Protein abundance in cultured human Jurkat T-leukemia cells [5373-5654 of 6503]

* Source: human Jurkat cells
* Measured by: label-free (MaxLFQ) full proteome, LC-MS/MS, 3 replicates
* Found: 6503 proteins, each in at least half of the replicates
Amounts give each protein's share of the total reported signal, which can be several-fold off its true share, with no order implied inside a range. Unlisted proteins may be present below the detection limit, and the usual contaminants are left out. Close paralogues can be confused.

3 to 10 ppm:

| symbol | protein name |
| --- | --- |
| ACP2 | Lysosomal acid phosphatase |
| AEBP2 | Zinc finger protein AEBP2 |
| AKT3 | RAC-gamma serine/threonine-protein kinase |
| ALKBH2 | DNA oxidative demethylase ALKBH2 |
| AP3B2 | AP-3 complex subunit beta-2 |
| APBA1 | Amyloid-beta A4 precursor protein-binding family A member 1 |
| ARID3B | AT-rich interactive domain-containing protein 3B |
| ASPM | Abnormal spindle-like microcephaly-associated protein |
| ATF2 | Cyclic AMP-dependent transcription factor ATF-2 |
| ATRIP | ATR-interacting protein |
| BLOC1S3 | Biogenesis of lysosome-related organelles complex 1 subunit 3 |
| BRPF1 | Peregrin |
| CBR3 | Carbonyl reductase [NADPH] 3 |
| CCNL1 | Cyclin-L1 |
| CD1C | T-cell surface glycoprotein CD1c |
| CD55 | Complement decay-accelerating factor |
| CENPI | Centromere protein I |
| CENPX | Centromere protein X |
| CSPP1 | Centrosome and spindle pole-associated protein 1 |
| CTNNB1 | Catenin beta-1 |
| CYP51A1 | Lanosterol 14-alpha demethylase |
| DDX60L | Probable ATP-dependent RNA helicase DDX60-like |
| DHRSX | Polyprenol dehydrogenase |
| DNAJC1 | DnaJ homolog subfamily C member 1 |
| DNAJC6 | Auxilin |
| DTWD1 | tRNA-uridine aminocarboxypropyltransferase 1 |
| ELF2 | ETS-related transcription factor Elf-2 |
| FAIM | Fas apoptotic inhibitory molecule 1 |
| FAM118A | Protein FAM118A |
| FDX2 | Ferredoxin-2, mitochondrial |
| FPGS | Folylpolyglutamate synthase, mitochondrial |
| GALT | Galactose-1-phosphate uridylyltransferase |
| GPATCH2 | G patch domain-containing protein 2 |
| GPD2 | Glycerol-3-phosphate dehydrogenase, mitochondrial |
| GTF2H4 | General transcription factor IIH subunit 4 |
| HIP1 | Huntingtin-interacting protein 1 |
| HMGCR | 3-hydroxy-3-methylglutaryl-coenzyme A reductase |
| KIF18A | Kinesin-like protein KIF18A |
| LPIN1 | Phosphatidate phosphatase LPIN1 |
| LRP8 | Low-density lipoprotein receptor-related protein 8 |
| MAN2B2 | Epididymis-specific alpha-mannosidase |
| MAP4K2 | Mitogen-activated protein kinase kinase kinase kinase 2 |
| MBOAT2 | Membrane-bound glycerophospholipid O-acyltransferase 2 |
| MCUB | Calcium uniporter regulatory subunit MCUb, mitochondrial |
| MED19 | Mediator of RNA polymerase II transcription subunit 19 |
| MICALL1 | MICAL-like protein 1 |
| MLLT10 | Protein AF-10 |
| MPP2 | MAGUK p55 subfamily member 2 |
| MPPED2 | Metallophosphoesterase MPPED2 |
| MTFR2 | Mitochondrial fission regulator 2 |
| MTUS1 | Microtubule-associated tumor suppressor 1 |
| NCAPH2 | Condensin-2 complex subunit H2 |
| NCS1 | Neuronal calcium sensor 1 |
| NIBAN2 | Protein Niban 2 |
| NMT2 | Glycylpeptide N-tetradecanoyltransferase 2 |
| NPEPL1 | Probable aminopeptidase NPEPL1 |
| NSUN6 | tRNA (cytosine(72)-C(5))-methyltransferase NSUN6 |
| ORAI1 | Calcium release-activated calcium channel protein 1 |
| OTUD5 | OTU domain-containing protein 5 |
| PDCD2L | Programmed cell death protein 2-like |
| PGPEP1 | Pyroglutamyl-peptidase 1 |
| PHLDB3 | Pleckstrin homology-like domain family B member 3 |
| PIGO | GPI ethanolamine phosphate transferase 3, catalytic subunit |
| PIK3CB | Phosphatidylinositol 4,5-bisphosphate 3-kinase catalytic subunit beta isoform |
| PLOD1 | Procollagen-lysine,2-oxoglutarate 5-dioxygenase 1 |
| PNPLA8 | Calcium-independent phospholipase A2-gamma |
| POP7 | Ribonuclease P protein subunit p20 |
| PSMA8 | Proteasome subunit alpha-type 8 |
| RAD54B | DNA repair and recombination protein RAD54B |
| RGCC | Regulator of cell cycle RGCC |
| RNPC3 | RNA-binding region-containing protein 3 |
| SAPCD2 | Suppressor APC domain-containing protein 2 |
| SCAMP4 | Secretory carrier-associated membrane protein 4 |
| SENP7 | Sentrin-specific protease 7 |
| SGF29 | SAGA-associated factor 29 |
| SH3GL2 | Endophilin-A1 |
| SIRT6 | NAD-dependent protein deacylase sirtuin-6 |
| SLC30A7 | Zinc transporter 7 |
| SLC30A9 | Proton-coupled zinc antiporter SLC30A9, mitochondrial |
| SLC39A10 | Zinc transporter ZIP10 |
| SLIT1 | Slit homolog 1 protein |
| SMIM20 | Small integral membrane protein 20 |
| SP140L | Nuclear body protein SP140-like protein |
| SRGAP2 | SLIT-ROBO Rho GTPase-activating protein 2 |
| STK17A | Serine/threonine-protein kinase 17A |
| STXBP5 | Syntaxin-binding protein 5 |
| TBC1D17 | TBC1 domain family member 17 |
| TMEM135 | Transmembrane protein 135 |
| TMEM222 | Transmembrane protein 222 |
| TMEM87A | Transmembrane protein 87A |
| TRIM41 | E3 ubiquitin-protein ligase TRIM41 |
| TSC22D1 | TSC22 domain family protein 1 |
| UAP1L1 | UDP-N-acetylhexosamine pyrophosphorylase-like protein 1 |
| UBN2 | Ubinuclein-2 |
| URM1 | Ubiquitin-related modifier 1 |
| WDTC1 | WD and tetratricopeptide repeats protein 1 |
| WRAP73 | WD repeat-containing protein WRAP73 |
| ZNF654 | Zinc finger protein 654 |
| ZNRF2 | E3 ubiquitin-protein ligase ZNRF2 |
| ZYG11B | Protein zyg-11 homolog B |

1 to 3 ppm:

| symbol | description |
| --- | --- |
| ABAT | 4-aminobutyrate aminotransferase, mitochondrial |
| ACD | Adrenocortical dysplasia protein homolog |
| AKT1S1 | Proline-rich AKT1 substrate 1 |
| ALDH1A2 | Retinal dehydrogenase 2 |
| ANAPC15 | Anaphase-promoting complex subunit 15 |
| AP4B1 | AP-4 complex subunit beta-1 |
| AP4S1 | AP-4 complex subunit sigma-1 |
| AP5Z1 | AP-5 complex subunit zeta-1 |
| ARSA/GALNS | Arylsulfatase A |
| ATAT1 | Alpha-tubulin N-acetyltransferase 1 |
| ATG4C | Cysteine protease ATG4C |
| ATXN1L | Ataxin-1-like |
| BARD1 | BRCA1-associated RING domain protein 1 |
| BIN3 | Bridging integrator 3 |
| BRIP1 | Fanconi anemia group J protein |
| C2orf69 | Mitochondrial protein C2orf69 |
| C9orf40 | Uncharacterized protein C9orf40 |
| C9orf72 | Guanine nucleotide exchange factor C9orf72 |
| CADM1 | Cell adhesion molecule 1 |
| CASP9 | Caspase-9 |
| CDC7 | Cell division cycle 7-related protein kinase |
| CENPN | Centromere protein N |
| CENPT | Centromere protein T |
| CEP128 | Centrosomal protein of 128 kDa |
| CEP192 | Centrosomal protein of 192 kDa |
| CEP76 | Centrosomal protein of 76 kDa |
| CNOT6 | CCR4-NOT transcription complex subunit 6 |
| COQ8B | Atypical kinase COQ8B, mitochondrial |
| CRK | Adapter molecule crk |
| CTU1 | Cytoplasmic tRNA 2-thiolation protein 1 |
| CXXC1 | CXXC-type zinc finger protein 1 |
| DCAF5 | DDB1- and CUL4-associated factor 5 |
| DDHD1 | Phospholipase DDHD1 |
| DHTKD1 | 2-oxoadipate dehydrogenase complex component E1 |
| DOK1 | Docking protein 1 |
| ELP5 | Elongator complex protein 5 |
| EPM2AIP1 | EPM2A-interacting protein 1 |
| FAM184A | Protein FAM184A |
| FAM234A | Protein FAM234A |
| FAM234B | Protein FAM234B |
| FBLN2 | Fibulin-2 |
| FBXO25 | F-box only protein 25 |
| FBXO5 | F-box only protein 5 |
| FBXO6 | F-box only protein 6 |
| FHL3 | Four and a half LIM domains protein 3 |
| FLVCR1 | Choline/ethanolamine transporter FLVCR1 |
| FTSJ1 | tRNA (cytidine(32)/guanosine(34)-2'-O)-methyltransferase |
| GET1 | Guided entry of tail-anchored proteins factor 1 |
| GLT8D1 | Glycosyltransferase 8 domain-containing protein 1 |
| GPN2 | GPN-loop GTPase 2 |
| HDHD3 | Haloacid dehalogenase-like hydrolase domain-containing protein 3 |
| HOMER2 | Homer protein homolog 2 |
| HSCB | Iron-sulfur cluster co-chaperone protein HscB |
| IER3IP1 | Immediate early response 3-interacting protein 1 |
| ILRUN | Protein ILRUN |
| INO80E | INO80 complex subunit E |
| IRAK1 | Interleukin-1 receptor-associated kinase 1 |
| ISG20 | Interferon-stimulated gene 20 kDa protein |
| ITPKA | Inositol-trisphosphate 3-kinase A |
| ITPRID2 | Protein ITPRID2 |
| JARID2 | Protein Jumonji |
| KBTBD11 | Kelch repeat and BTB domain-containing protein 11 |
| KCTD9 | BTB/POZ domain-containing protein KCTD9 |
| KIAA0319L | Dyslexia-associated protein KIAA0319-like protein |
| KIAA0930 | Uncharacterized protein KIAA0930 |
| KIF3B | Kinesin-like protein KIF3B |
| KLHL11 | Kelch-like protein 11 |
| KLHL7 | Kelch-like protein 7 |
| LAMP3 | Lysosome-associated membrane glycoprotein 3 |
| LHPP | Phospholysine phosphohistidine inorganic pyrophosphate phosphatase |
| MALT1 | Mucosa-associated lymphoid tissue lymphoma translocation protein 1 |
| MAPK7 | Mitogen-activated protein kinase 7 |
| MAST2 | Microtubule-associated serine/threonine-protein kinase 2 |
| MBIP | MAP3K12-binding inhibitory protein 1 |
| MBTD1 | MBT domain-containing protein 1 |
| MDP1 | Magnesium-dependent phosphatase 1 |
| MEAK7 | MTOR-associated protein MEAK7 |
| MED26 | Mediator of RNA polymerase II transcription subunit 26 |
| MGA | MAX gene-associated protein |
| MIEF1 | Mitochondrial dynamics protein MIEF1 |
| MMS22L | Protein MMS22-like |
| MTBP | Mdm2-binding protein |
| MTFMT | Methionyl-tRNA formyltransferase, mitochondrial |
| MTG1 | Mitochondrial ribosome-associated GTPase 1 |
| MTO1 | 5-taurinomethyluridine-[tRNA] synthase subunit MTO1, mitochondrial |
| NAA38 | N-alpha-acetyltransferase 38, NatC auxiliary subunit |
| NEMP1 | Nuclear envelope integral membrane protein 1 |
| NET1 | Neuroepithelial cell-transforming gene 1 protein |
| NFU1 | NFU1 iron-sulfur cluster scaffold homolog, mitochondrial |
| NIN | Ninein |
| NOCT | Nocturnin |
| NQO1 | NAD(P)H dehydrogenase [quinone] 1 |
| NR3C1 | Glucocorticoid receptor |
| NRBF2 | Nuclear receptor-binding factor 2 |
| NUMBL | Numb-like protein |
| PAPOLG | Poly(A) polymerase gamma |
| PARP14 | Protein mono-ADP-ribosyltransferase PARP14 |
| PARP4 | Protein mono-ADP-ribosyltransferase PARP4 |
| PEX7 | Peroxisomal targeting signal 2 receptor |
| PHF20 | PHD finger protein 20 |
| PIAS2 | E3 SUMO-protein ligase PIAS2 |
| PIAS4 | E3 SUMO-protein ligase PIAS4 |
| PIK3CG | Phosphatidylinositol 4,5-bisphosphate 3-kinase catalytic subunit gamma isoform |
| PLEKHA7 | Pleckstrin homology domain-containing family A member 7 |
| PLEKHF1 | Pleckstrin homology domain-containing family F member 1 |
| PLEKHF2 | Pleckstrin homology domain-containing family F member 2 |
| PLEKHG4 | Puratrophin-1 |
| PNPLA2 | Patatin-like phospholipase domain-containing protein 2 |
| POLE2 | DNA polymerase epsilon subunit 2 |
| POLG2 | DNA polymerase subunit gamma-2 |
| POLR3H | DNA-directed RNA polymerase III subunit RPC8 |
| POU3F2/POU3F1/POU3F3 | POU domain, class 3, transcription factor 2 |
| PPP1R14B | Protein phosphatase 1 regulatory subunit 14B |
| PRAME | Melanoma antigen preferentially expressed in tumors |
| PRKCE | Protein kinase C epsilon type |
| PSEN1 | Presenilin-1 |
| PTPN22 | Tyrosine-protein phosphatase non-receptor type 22 |
| PUS7L | Pseudouridylate synthase PUS7L |
| PWWP2A | PWWP domain-containing protein 2A |
| RABL2B/RABL2A | Rab-like protein 2B |
| RAF1 | RAF proto-oncogene serine/threonine-protein kinase |
| RBBP8 | DNA endonuclease RBBP8 |
| RBFA | Putative ribosome-binding factor A, mitochondrial |
| RFX7 | DNA-binding protein RFX7 |
| RIPOR1 | Rho family-interacting cell polarization regulator 1 |
| RNASET2 | Ribonuclease T2 |
| RNF14 | E3 ubiquitin-protein ligase RNF14 |
| ROGDI | Protein rogdi homolog |
| RPS6KA4 | Ribosomal protein S6 kinase alpha-4 |
| RRAS | Ras-related protein R-Ras |
| RUBCN | Run domain Beclin-1-interacting and cysteine-rich domain-containing protein |
| SALL2 | Sal-like protein 2 |
| SARM1 | NAD(+) hydrolase SARM1 |
| SECISBP2 | Selenocysteine insertion sequence-binding protein 2 |
| SELENOO | Protein adenylyltransferase SelO, mitochondrial |
| SELENOS | Selenoprotein S |
| SETDB1 | Histone-lysine N-methyltransferase SETDB1 |
| SFT2D3 | Vesicle transport protein SFT2C |
| SH2B1 | SH2B adapter protein 1 |
| SLC16A10 | Monocarboxylate transporter 10 |
| SLC16A7 | Monocarboxylate transporter 2 |
| SLC25A32 | Solute carrier family 25 member 32 |
| SLC25A40 | Mitochondrial glutathione transporter SLC25A40 |
| SLC33A1 | Acetyl-coenzyme A transporter 1 |
| SLC39A14 | Metal cation symporter ZIP14 |
| SNRK | SNF-related serine/threonine-protein kinase |
| SNTB1 | Beta-1-syntrophin |
| SOS2 | Son of sevenless homolog 2 |
| SPNS1 | Protein spinster homolog 1 |
| SRSF8 | Serine/arginine-rich splicing factor 8 |
| STARD7 | StAR-related lipid transfer protein 7, mitochondrial |
| STYX | Serine/threonine/tyrosine-interacting protein |
| SWI5 | DNA repair protein SWI5 homolog |
| TANC2 | Protein TANC2 |
| TAOK2 | Serine/threonine-protein kinase TAO2 |
| TBC1D10C | Carabin |
| TMOD2 | Tropomodulin-2 |
| TRMT11 | tRNA (guanine(10)-N(2))-methyltransferase TRMT11 |
| TRMU | Mitochondrial tRNA-specific 2-thiouridylase 1 |
| TRPT1 | tRNA 2'-phosphotransferase 1 |
| TSEN2 | tRNA-splicing endonuclease subunit Sen2 |
| TUBGCP6 | Gamma-tubulin complex component 6 |
| UBAP1 | Ubiquitin-associated protein 1 |
| UBE2B | Ubiquitin-conjugating enzyme E2 B |
| UBR3 | E3 ubiquitin-protein ligase UBR3 |
| USP28 | Ubiquitin carboxyl-terminal hydrolase 28 |
| USP32 | Ubiquitin carboxyl-terminal hydrolase 32 |
| VEZT | Vezatin |
| WDR24 | GATOR2 complex protein WDR24 |
| WWOX | WW domain-containing oxidoreductase |
| ZBTB1 | Zinc finger and BTB domain-containing protein 1 |
| ZBTB14 | Zinc finger and BTB domain-containing protein 14 |
| ZBTB24 | Zinc finger and BTB domain-containing protein 24 |
| ZBTB40 | Zinc finger and BTB domain-containing protein 40 |
| ZBTB8OS | Protein archease |
| ZC2HC1A | Zinc finger C2HC domain-containing protein 1A |
| ZDHHC17 | Palmitoyltransferase ZDHHC17 |
| ZNF264 | Zinc finger protein 264 |
| ZNF644 | Zinc finger protein 644 |
| ZNF687 | Zinc finger protein 687 |
| ZNF724/ZNF85/ZNF254/… | Zinc finger protein 724 |
| ZNF92 | Zinc finger protein 92 |